## Arabidopsis thaliana At4g10480 (Nascent polypeptide-associated complex subunit alpha-like protein 4) [Q9SZY1]

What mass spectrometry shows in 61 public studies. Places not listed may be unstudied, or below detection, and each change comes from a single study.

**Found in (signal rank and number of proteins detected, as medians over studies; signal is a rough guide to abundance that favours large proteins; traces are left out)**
mature pollen [#73 of 3700 (1 study)]
whole plant [#430 of 4600 (5 studies, 370 to 2600)]
embryo [#350 of 1900 (1 study)]
seedling [#680 of 3800 (19 studies, middle half 450 to 820)]
leaf [#600 of 2600 (10 studies, middle half 460 to 840)]
shoot [#780 of 4100 (6 studies, 240 to 3500)]
root [#1000 of 4800 (7 studies, 190 to 4500)]
cell suspension culture [#1000 of 4800 (1 study)]
rosette [#850 of 3100 (4 studies, 540 to 1900)]
cultured cells [#950 of 3500 (3 studies, 680 to 1400)]
leaf epidermis (Arabidopsis thaliana with Fusarium graminearum) [#1100 of 3600 (1 study)]
seedling (Arabidopsis thaliana with Actinacidiphila cocklensis) [#960 of 2400 (1 study)]
seedling (Arabidopsis thaliana with Actinacidiphila bryophytorum) [#1100 of 2400 (1 study)]
leaf epidermis [#1500 of 3700 (1 study)]
seed [#5200 of 7800 (1 study)]

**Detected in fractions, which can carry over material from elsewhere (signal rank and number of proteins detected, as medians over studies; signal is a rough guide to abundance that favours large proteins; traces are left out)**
seedling, heat-stable proteome [#93 of 650 (1 study)]
germinating seed, heat-stable proteome [#100 of 490 (1 study)]
cell suspension culture, soluble fraction [#790 of 6000 (1 study)]
leaf, cell wall [#570 of 2300 (1 study)]

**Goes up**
phosphate vs phosphate-starved — Arabidopsis thaliana suspension cell cultures — 2.4x (n=4)
phosphite vs phosphate-starved — Arabidopsis thaliana suspension cell cultures — 2.3x (n=4)
combined high light and chilling stress (72 h) vs control conditions, in Col-0 — rosette leaves of Arabidopsis thaliana Col-0 plants — 4x (n=3)
cold acclimation vs non-acclimated — apoplastic cell wall-associated proteins extracted with CaCl2 from rosettes of Arabidopsis thaliana accession Col-0 — 2.8x (n=4)
26 h vs 6 h after imbibition — seeds of Arabidopsis thaliana Col-0 — 10x (n=3)
48 h vs 26 h after imbibition — seeds of Arabidopsis thaliana Col-0 — 4x (n=3)
72 h vs 48 h after imbibition — seeds of Arabidopsis thaliana Col-0 — 1.8x (n=3)
imbibed (48 h) vs freshly harvested seeds, polysomal fraction — seeds of Arabidopsis thaliana accession Col-0 — 8.2x (n=3)
imbibed (48 h) vs after-ripened seeds, monosomal fraction — seeds of Arabidopsis thaliana accession Cvi-0 — 3.3x (n=3)
48 h phosphate resupply vs continued phosphate starvation — shoots of Arabidopsis thaliana seedlings — 2.4x (n=4)

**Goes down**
nitrogen starvation vs control with nitrogen — Arabidopsis thaliana Col-0 plants — 1.9x (n=4)
carbon starvation vs control with carbon, in atg5 knockout — Arabidopsis thaliana plants — 1.5x (n=4)
nitrogen starvation vs control with nitrogen, in atg5 knockout — Arabidopsis thaliana plants — 2.2x (n=4)
carbon starvation vs control with carbon, in atg7 knockout — Arabidopsis thaliana plants — 1.5x (n=4); this study has 3 more such comparisons

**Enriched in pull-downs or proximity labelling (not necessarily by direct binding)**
nuclear TurboID-YFP-NLS vs wild type, both with 50 µM biotin for 3 h — streptavidin pull-downs from 5-day-old Arabidopsis thaliana seedlings — quantified only in nuclear TbID 3 h (n=3)
BIN2-YFP-TurboID vs YFP-YFP-TurboID proximity labeling — transgenic Arabidopsis thaliana seedlings expressing TurboID fusions, grown 16 days on 14N or 15N medium — 9x (n=2)
Turbo-FMT pull-down vs Turbo-YFP pull-down — streptavidin pull-downs of biotinylated proteins from Arabidopsis thaliana seedlings — 2.1x (n=2)